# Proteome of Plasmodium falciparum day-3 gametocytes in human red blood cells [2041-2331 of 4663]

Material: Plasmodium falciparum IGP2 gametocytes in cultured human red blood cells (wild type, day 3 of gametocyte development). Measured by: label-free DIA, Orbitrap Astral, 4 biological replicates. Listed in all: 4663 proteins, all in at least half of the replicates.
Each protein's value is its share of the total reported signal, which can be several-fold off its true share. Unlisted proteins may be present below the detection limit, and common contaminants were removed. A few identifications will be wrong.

  PF3D7_0618100, Uncharacterized protein | 66 ppm
  PF3D7_1021800 | 66 ppm
  PF3D7_1129200, 26S proteasome regulatory subunit RPN7, putative | 66 ppm
  PF3D7_0606100, Negative elongation factor E | 66 ppm
  PF3D7_1307700, TOM1-like protein, putative | 66 ppm
  PF3D7_1241500, Uncharacterized protein | 66 ppm
  PF3D7_1223300, DNA topoisomerase (ATP-hydrolyzing) | 66 ppm
  PF3D7_0305200, GRIP and coiled-coil domain-containing protein | 65 ppm
  PF3D7_0502500, Uncharacterized protein | 65 ppm
  PF3D7_0928200, Uncharacterized protein | 65 ppm
  PF3D7_0632500, Erythrocyte membrane protein 1, PfEMP1 | 65 ppm
  PF3D7_1419900, Cleavage and polyadenylation specificity factor subunit 4, putative | 65 ppm
  PF3D7_1309200, Protein phosphatase PPM6, putative | 65 ppm
  PF3D7_0316900, E3 ubiquitin-protein ligase, putative | 65 ppm
  PF3D7_0815300, FAD-dependent monooxygenase, putative | 65 ppm
  PF3D7_1016400, non-specific serine/threonine protein kinase | 65 ppm
  PF3D7_1014300, SPRY domain-containing protein, putative | 65 ppm
  PF3D7_1342300, Tetratricopeptide repeat protein, putative | 65 ppm
  ADA, Adenosine deaminase | 65 ppm
  PF3D7_1458500, Spindle assembly abnormal protein 4, putative | 65 ppm
  PF3D7_0316300.2, inorganic diphosphatase | 65 ppm
  PF3D7_1143000, Alpha/beta hydrolase, putative | 65 ppm
  PF3D7_1346200, Nuclear import protein MOG1, putative | 64 ppm
  PF3D7_1214400, ER membrane protein complex subunit 6 | 64 ppm
  PF3D7_1458400, Aminodeoxychorismate lyase | 64 ppm
  PF3D7_1363600, Uncharacterized protein | 64 ppm
  PF3D7_1336000, Uncharacterized protein | 64 ppm
  PF3D7_1428800.2, Transcription initiation TFIID-like, putative | 64 ppm
  PF3D7_0215500, CID domain-containing protein | 64 ppm
  PF3D7_1326800, Syntaxin, Qa-SNARE family | 64 ppm
  PF3D7_0109600, Cold-shock protein, putative | 64 ppm
  PF3D7_1035300, Glutamate-rich protein GLURP | 64 ppm
  PF3D7_1345200, Rhomboid protease ROM6, putative | 64 ppm
  PF3D7_1234000, Thioredoxin domain-containing protein | 64 ppm
  PF3D7_0729500, mRNA (N6-adenosine)-methyltransferase, putative | 64 ppm
  PF3D7_1139600, Uncharacterized protein | 64 ppm
  PF3D7_1131100, Serpentine receptor, putative | 64 ppm
  PF3D7_1135100, Protein phosphatase PPM8, putative | 64 ppm
  PF3D7_1467900, Rab GTPase activator, putative | 64 ppm
  PF3D7_1367700, Alanine--tRNA ligase | 64 ppm
  PF3D7_0207100, Uncharacterized protein PF3D7_0207100 | 64 ppm
  PF3D7_0924600, Uncharacterized protein | 63 ppm
  PF3D7_0106900, 2-C-methyl-D-erythritol 4-phosphate cytidylyltransferase, putative | 63 ppm
  PF3D7_1420600, Pantothenate kinase 1, putative | 63 ppm
  PSH2, ATP-dependent RNA helicase | 63 ppm
  PF3D7_1450000, Serine/threonine protein kinase, putative | 63 ppm
  PF3D7_0108100, Uncharacterized protein | 63 ppm
  PF3D7_0702300, Sporozoite threonine and asparagine-rich protein | 63 ppm
  PF3D7_1413000, Myb-like domain-containing protein | 63 ppm
  PF3D7_0626000, Uncharacterized protein | 63 ppm
  PF3D7_1337300, Exoribonuclease, putative | 63 ppm
  PF3D7_0301400, Uncharacterized protein | 63 ppm
  PF3D7_0102800, Seipin domain-containing protein, putative | 63 ppm
  PF3D7_0727000, Vacuolar protein sorting-associated protein 53, putative | 63 ppm
  PF3D7_0528700, Peptidyl-prolyl cis-trans isomerase | 62 ppm
  PF3D7_1326600, Uncharacterized protein | 62 ppm
  PF3D7_0715200, Uncharacterized protein | 62 ppm
  PF3D7_0424500, non-specific serine/threonine protein kinase | 62 ppm
  PF3D7_1232600, Uncharacterized protein | 62 ppm
  PF3D7_0201800, Knob associated heat shock protein 40 | 62 ppm
  PF3D7_1025200, ATP synthase mitochondrial F1 complex assembly factor 2, putative | 62 ppm
  PF3D7_1328400, DUF1279 domain-containing protein | 62 ppm
  PF3D7_1412400, PIPK domain-containing protein | 62 ppm
  PF3D7_1367400, Uncharacterized protein | 62 ppm
  PF3D7_0918600, DNA 3'-5' helicase | 62 ppm
  PF3D7_1336800, Nuclear migration protein nudC | 62 ppm
  PF3D7_1131500, Uncharacterized protein | 62 ppm
  PF3D7_0214400, Protein LTV1 homolog | 62 ppm
  PF3D7_1113400, Ubiquitin domain-containing protein DSK2, putative | 62 ppm
  PF3D7_1338500, Uncharacterized protein | 62 ppm
  MAL13P1.96, Structural maintenance of chromosomes protein 2 | 62 ppm
  PF3D7_1419000, FHA domain-containing protein | 62 ppm
  PF3D7_1360700, E3 SUMO-protein ligase PIAS, putative | 62 ppm
  PF3D7_0404700, Dipeptidyl peptidase 1 | 62 ppm
  PF3D7_0413900, Ubiquitin carboxyl-terminal hydrolase | 62 ppm
  PF3D7_1252500, Uncharacterized protein | 62 ppm
  PF3D7_1014400, Cyclin-dependent kinase 2 homolog | 61 ppm
  PF3D7_1453000, Uncharacterized protein | 61 ppm
  PF3D7_1445400, Protein serine/threonine kinase-1 | 61 ppm
  PF3D7_1460200, Uncharacterized protein | 61 ppm
  PF3D7_0609800, Palmitoyltransferase | 61 ppm
  PF3D7_0621500, Ribonuclease P/MRP protein subunit RPP1, putative | 61 ppm
  PF3D7_1037600, DNA 3'-5' helicase | 61 ppm
  proRS, Proline--tRNA ligase | 61 ppm
  PF3D7_1465200, Mediator of RNA polymerase II transcription subunit 4, putative | 61 ppm
  PF3D7_0707500, Uncharacterized protein | 61 ppm
  PF3D7_0826500, RING-type E3 ubiquitin transferase | 61 ppm
  PF3D7_1203300, TBCC domain-containing protein, putative | 61 ppm
  PF3D7_0210200, Uncharacterized protein PF3D7_0210200 | 61 ppm
  PF3D7_0932800, Importin alpha re-exporter, putative | 61 ppm
  PF3D7_1233400, Uncharacterized protein | 61 ppm
  PF3D7_0214800, Uncharacterized protein | 61 ppm
  PF3D7_0913000, DUF2423 domain-containing protein | 61 ppm
  PF3D7_0306200, Activator of Hsp90 ATPase | 61 ppm
  SUB2, Subtilisin-like protease 2 | 61 ppm
  PF3D7_0529800, Uncharacterized protein | 61 ppm
  PF3D7_1469300, Pre-rRNA-processing protein PNO1, putative | 61 ppm
  PF3D7_1415200, DNA-directed RNA polymerases I and III subunit RPAC2, putative | 61 ppm
  PF3D7_1470200, Uncharacterized protein | 61 ppm
  PF3D7_0208100.1, C2 domain-containing protein | 61 ppm
  PF3D7_1420000, Splicing factor 3B subunit 4, putative | 61 ppm
  PF3D7_1324200, Micro-fibrillar-associated protein, putative | 61 ppm
  PF3D7_1307100, U3 small nucleolar RNA-associated protein 6, putative | 61 ppm
  PF3D7_0707800, RAP protein, putative | 61 ppm
  PF3D7_0522800, Pre-mRNA-splicing factor BUD31, putative | 60 ppm
  PF3D7_0521900, Uncharacterized protein | 60 ppm
  PF3D7_1311100, Meiosis-specific nuclear structural protein 1 | 60 ppm
  PF3D7_0908800, Mitochondrial carrier protein, putative | 60 ppm
  PDEalpha, cGMP-specific 3',5'-cyclic phosphodiesterase alpha | 60 ppm
  PF3D7_0215600, Uncharacterized protein | 60 ppm
  PF3D7_1111000, NOL1/NOP2/Sun domain family member 4 | 60 ppm
  PF3D7_1316600, choline-phosphate cytidylyltransferase | 60 ppm
  PF3D7_1122500, Uncharacterized protein | 60 ppm
  PF3D7_1144700, Apicoplast import protein Tic20, putative | 60 ppm
  PF3D7_0407100, Methyltransferase, putative | 60 ppm
  PF3D7_1404500, rRNA biogenesis protein RRP5, putative | 60 ppm
  SERA5, Serine-repeat antigen protein 5 | 60 ppm
  PF3D7_1111500, acylphosphatase | 60 ppm
  PF3D7_0529300, Apicoplast TIC22 protein | 60 ppm
  PF3D7_1127800, TFIIS central domain-containing protein, putative | 60 ppm
  PF3D7_1110900, ES2 protein, putative | 60 ppm
  PF3D7_0903000, Transmembrane protein | 60 ppm
  PF3D7_1112100, Protein kinase domain-containing protein | 59 ppm
  PF3D7_1029300, Uncharacterized protein | 59 ppm
  PF3D7_1136800, DnaJ protein, putative | 59 ppm
  PF3D7_1322000, Nucleoside-diphosphatase, putative | 59 ppm
  PF3D7_0727600, Uncharacterized protein | 59 ppm
  PF3D7_1478100, Uncharacterized protein | 59 ppm
  PF3D7_0323100, Rab-GAP TBC domain-containing protein | 59 ppm
  PF3D7_0613500, AP-3 complex subunit beta, putative | 59 ppm
  PF3D7_1225500, Small subunit rRNA processing factor, putative | 59 ppm
  PF3D7_0705000, mRNA (guanine-N(7))-methyltransferase | 59 ppm
  PF3D7_1306500, MORN repeat protein, putative | 59 ppm
  PF3D7_0521400, SUN domain-containing protein | 59 ppm
  PF3D7_0926900, Replication termination factor, putative | 59 ppm
  PF3D7_1220100, Pre-mRNA-processing factor 17 | 59 ppm
  PF3D7_0929900, Uncharacterized protein | 59 ppm
  PF3D7_0216600, MtN3-like protein | 59 ppm
  PF3D7_0901700, Uncharacterized protein | 59 ppm
  PF3D7_0917000, Merozoite organizing protein | 59 ppm
  PF3D7_1456000, AP2 domain transcription factor, putative | 59 ppm
  PF3D7_1362400, Calpain | 59 ppm
  PF3D7_1320900, RNA-binding protein, putative | 58 ppm
  PF3D7_0607200, RING zinc finger protein, putative | 58 ppm
  PF3D7_1415000, Uracil-DNA glycosylase | 58 ppm
  PF3D7_1301600, Erythrocyte binding antigen-140 | 58 ppm
  PF3D7_1121200, Uncharacterized protein | 58 ppm
  PF3D7_0925200, Ribosomal RNA-processing protein 8 | 58 ppm
  PF3D7_0625600, Poly(A) polymerase | 58 ppm
  PF3D7_1432900, SF-assemblin, putative | 58 ppm
  PF3D7_1307200, DnaJ protein, putative | 58 ppm
  PF3D7_1450200, Uncharacterized protein | 58 ppm
  PF3D7_0106000, BRCT domain-containing protein | 58 ppm
  PF3D7_1226700, U3 small nucleolar RNA-interacting protein 2, putative | 58 ppm
  PF3D7_1310300, Zinc finger protein, putative | 58 ppm
  PF3D7_0924300, Thiamine pyrophosphokinase | 58 ppm
  PF3D7_1013700, Thioredoxin domain-containing protein | 58 ppm
  PF3D7_1200600, Erythrocyte membrane protein 1, PfEMP1 | 58 ppm
  PF3D7_0628900, RAP protein, putative | 58 ppm
  PF3D7_0417500.1, Memo-like protein | 57 ppm
  PKG, cGMP-dependent protein kinase | 57 ppm
  PF14_0045, Uncharacterized protein PF3D7_1404800 | 57 ppm
  PF3D7_1206600, DNA-directed RNA polymerase subunit beta | 57 ppm
  PF3D7_0416400, histone acetyltransferase | 57 ppm
  PF3D7_1353500, RNA polymerase II transcription factor B subunit 4, putative | 57 ppm
  PF3D7_1365800, Uncharacterized protein | 57 ppm
  PF3D7_1433100, HID1 domain-containing protein, putative | 57 ppm
  PF3D7_1007000, BOS complex subunit TMEM147 | 57 ppm
  PF3D7_1113000, Uncharacterized protein | 57 ppm
  PF3D7_1325600, Mitochondrial fission 1 protein | 57 ppm
  PF3D7_1334000, RING zinc finger protein, putative | 57 ppm
  PF3D7_0928100, Enkurin domain-containing protein | 57 ppm
  PF3D7_1344300, Zinc finger protein, putative | 57 ppm
  PF3D7_0212000, GDP-fructose:GMP antiporter, putative | 57 ppm
  PF3D7_0615600, Zinc finger protein, putative | 57 ppm
  PF3D7_0525400, 7-helix-1 protein | 57 ppm
  PF3D7_1355500, Serine/threonine-protein phosphatase T | 57 ppm
  PF3D7_0703300, Uncharacterized protein | 57 ppm
  PF3D7_0405100, Protein transport protein Sec24B, putative | 57 ppm
  PF3D7_0314000, HSP20-like chaperone, putative | 56 ppm
  PF3D7_1331200, Uncharacterized protein | 56 ppm
  PF3D7_1348400, Uncharacterized protein | 56 ppm
  PF3D7_1247200, STEEP1 domain-containing protein | 56 ppm
  PF3D7_1023000, Uncharacterized protein | 56 ppm
  PF3D7_1336400, RanBPM and CLTH-like protein, putative | 56 ppm
  PF3D7_1421000, DIX domain-containing protein, putative | 56 ppm
  PF3D7_1303800, PI3K/PI4K catalytic domain-containing protein | 56 ppm
  PF3D7_1436800, ATP-dependent Clp protease proteolytic subunit | 56 ppm
  PF3D7_0704000, Uncharacterized protein | 56 ppm
  PF3D7_1306800, RED-like protein, putative | 56 ppm
  PF3D7_1455200.1, Methyltransferase, putative | 56 ppm
  PF3D7_0515900, NLI interacting factor-like phosphatase, putative | 56 ppm
  PF3D7_1409000, WD repeat-containing protein, putative | 56 ppm
  PF3D7_1335700, Conserved oligomeric Golgi complex subunit 3, putative | 56 ppm
  PF3D7_1119200, DUF1764 domain-containing protein | 56 ppm
  PF3D7_1470300, Uncharacterized protein | 56 ppm
  PF3D7_1206700, Eukaryotic translation initiation factor 5, putative | 56 ppm
  PF3D7_1236650, Uncharacterized protein | 56 ppm
  PF3D7_1407000, LCCL/lectin adhesive-like protein 1 | 56 ppm
  COQ4, Ubiquinone biosynthesis protein COQ4 homolog, mitochondrial | 56 ppm
  PF3D7_1013500, Phosphoinositide phospholipase C | 55 ppm
  PF3D7_0417800, Cyclin-dependent kinase 2 homolog | 55 ppm
  PF3D7_0706100, Uncharacterized protein | 55 ppm
  PF3D7_0919900, Regulator of chromosome condensation-PP1-interacting protein | 55 ppm
  PFI0700c, tRNA (guanine(37)-N(1))-methyltransferase | 55 ppm
  PF3D7_1313000, Ubiquitin-like protein nedd8 homologue, putative | 55 ppm
  PF3D7_0629600, RNA-binding protein, putative | 55 ppm
  PF3D7_1337200, 1-deoxy-D-xylulose-5-phosphate synthase | 55 ppm
  PF3D7_1415500, Uncharacterized protein | 55 ppm
  PF3D7_1032300, Uncharacterized protein | 55 ppm
  PF3D7_1307800, FHA domain-containing protein, putative | 55 ppm
  PF11_0240, Dynein heavy chain-like protein 2 | 55 ppm
  PF3D7_1253000, Gametocyte erythrocyte cytosolic protein | 55 ppm
  PF3D7_0908400, Uncharacterized protein | 55 ppm
  PF3D7_0601200, Pfmc-2TM Maurer's cleft two transmembrane protein | 55 ppm
  PF3D7_0808100, AP-3 complex subunit delta, putative | 55 ppm
  PF3D7_1350500, OTU domain-containing protein | 54 ppm
  PF3D7_0931000, Elongation factor Tu, putative | 54 ppm
  PF3D7_1348800, E1-E2 ATPase, putative | 54 ppm
  PF3D7_0930800, Uncharacterized protein | 54 ppm
  PF3D7_1412900.1, Ubiquitin-conjugating enzyme E2, putative | 54 ppm
  PF3D7_0610100, Pre-mRNA-splicing factor SLU7 | 54 ppm
  PF3D7_1143100, AP2 domain transcription factor AP2-O, putative | 54 ppm
  PF3D7_0826100, HECT-type E3 ubiquitin transferase | 54 ppm
  GST, Glutathione S-transferase | 54 ppm
  PF3D7_1211500, Mitochondrial ribosomal protein S18, putative | 54 ppm
  PF3D7_1368400, Ribosomal protein L1, putative | 54 ppm
  PF3D7_0625400, Uncharacterized protein | 54 ppm
  PF3D7_0513900, Uncharacterized protein | 54 ppm
  PF3D7_0506500, Uncharacterized protein | 54 ppm
  PF3D7_0806200, Dpy-19-like C-mannosyltransferase, putative | 54 ppm
  PF3D7_1022600, Kelch protein K10 | 54 ppm
  PF3D7_1007200, Rho GTPase-activating protein, putative | 53 ppm
  PF3D7_1317300, RRM domain-containing protein | 53 ppm
  PF3D7_0729000, Signal recognition particle subunit SRP9 | 53 ppm
  PF3D7_1133100, Uncharacterized protein | 53 ppm
  PF3D7_0606000, Uncharacterized protein | 53 ppm
  PF3D7_1455800, LCCL domain-containing protein | 53 ppm
  PF3D7_0823100, RWD domain-containing protein, putative | 53 ppm
  PF3D7_1141200, ATP synthase-associated protein, putative | 53 ppm
  PF3D7_0519500, CCR4 domain-containing protein 1, putative | 53 ppm
  PF3D7_1425200, Enoyl-CoA hydratase, putative | 53 ppm
  PF3D7_1476600, Uncharacterized protein | 53 ppm
  PF3D7_1231900, WD repeat-containing protein, putative | 53 ppm
  PF3D7_1420400, glycine--tRNA ligase | 53 ppm
  PF3D7_0827000, ATP-dependent RNA helicase DBP10, putative | 53 ppm
  PF3D7_0918700, Uncharacterized protein | 53 ppm
  PF3D7_1235400, TetQ family GTPase, putative | 53 ppm
  PF3D7_0811300, CCR4-associated factor 1 | 53 ppm
  PF3D7_1364200, Nucleoporin NUP205, putative | 53 ppm
  PF3D7_1140400, Uncharacterized protein | 53 ppm
  PF3D7_1348600, Uncharacterized protein | 53 ppm
  PF3D7_1200800, non-specific serine/threonine protein kinase | 53 ppm
  PF3D7_1028100, Protoporphyrinogen oxidase | 53 ppm
  PF3D7_0719900, Trs120/TRAPPC9 first Ig-like domain-containing protein | 53 ppm
  PF3D7_1136600, Uncharacterized protein | 52 ppm
  PF3D7_0312100, RING-type E3 ubiquitin transferase | 52 ppm
  PF3D7_0801500, Nucleolar protein 10, putative | 52 ppm
  PF3D7_1448300, Uncharacterized protein | 52 ppm
  PF3D7_0208700.1, RNA polymerase Rpb7-like N-terminal domain-containing protein | 52 ppm
  PF3D7_1444100, MSP domain-containing protein | 52 ppm
  PF3D7_0311300, Phosphatidylinositol 3- and 4-kinase, putative | 52 ppm
  PF3D7_1431000, Mitochondrial ribosomal protein L17-2, putative | 52 ppm
  PF3D7_0213500, Tetratricopeptide repeat protein, putative | 52 ppm
  PF3D7_1202100.1, SRAP domain-containing protein, putative | 52 ppm
  PF3D7_0509100, Structural maintenance of chromosomes protein 4 | 52 ppm
  PF3D7_0212900, Arginyl-tRNA--protein transferase | 52 ppm
  PF3D7_1408700, ubiquitinyl hydrolase 1 | 52 ppm
  PF3D7_1405500, COBW domain-containing protein 1, putative | 52 ppm
  PF3D7_1319100, Ubiquitin carboxyl-terminal hydrolase MINDY, putative | 52 ppm
  PF3D7_0103300, RING-type domain-containing protein | 52 ppm
  PF3D7_1405700, RING zinc finger protein, putative | 52 ppm
  PF3D7_1402100, tRNA pseudouridine(55) synthase | 52 ppm
  PF3D7_1361600, Fe-S assembly protein IscX, putative | 52 ppm
  PF3D7_1417800, DNA replication licensing factor MCM2 | 52 ppm
  PF3D7_1316900, Enhancer of polycomb-like protein | 52 ppm
  PF3D7_1313500, Uncharacterized protein | 52 ppm
  PF3D7_0803500, AAA family ATPase, putative | 51 ppm
  PF3D7_0613800, AP2 domain transcription factor, putative | 51 ppm
  PF3D7_0921000.1, Ubiquitin-conjugating enzyme E2, putative | 51 ppm
  PF3D7_1145600, TMEM65 domain-containing protein, putative | 51 ppm
  PF3D7_0624700, N-acetylglucosaminylphosphatidylinositol deacetylase | 51 ppm
  PF3D7_0811900, RNA-binding protein, putative | 51 ppm
  PF3D7_1244600, ADP-ribosylation factor GTPase-activating protein | 51 ppm
  PF3D7_0304900, Uncharacterized protein | 51 ppm
  PF3D7_1456600, Mitochondrial ribosomal protein L28, putative | 51 ppm
  PF3D7_1235200, H(+)-exporting diphosphatase | 51 ppm
  PF3D7_1023100, Dynein heavy chain, putative | 51 ppm
  PF3D7_0711400, Histone deacetylase complex subunit SAP18, putative | 51 ppm
  PF3D7_0619300, Uncharacterized protein | 51 ppm
  PF3D7_1203100, Uncharacterized protein | 51 ppm